# Heat shock 70kDa protein 2 (HSPA2) in Gallus gallus [A0A8V0Z8E9]

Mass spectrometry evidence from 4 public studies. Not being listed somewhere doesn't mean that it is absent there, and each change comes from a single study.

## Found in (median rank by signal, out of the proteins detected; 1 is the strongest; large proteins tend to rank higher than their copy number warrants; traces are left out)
  liver | #130 of 5300 (1 study)
  breast muscle | #51 of 400 (1 study)
  brain | #970 of 6300 (1 study)
  DT40 cells | #890 of 4100 (1 study)

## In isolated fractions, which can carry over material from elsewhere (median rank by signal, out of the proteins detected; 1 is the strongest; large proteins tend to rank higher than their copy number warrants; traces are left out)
  DT40 cells, chromatin | #850 of 4200 (1 study)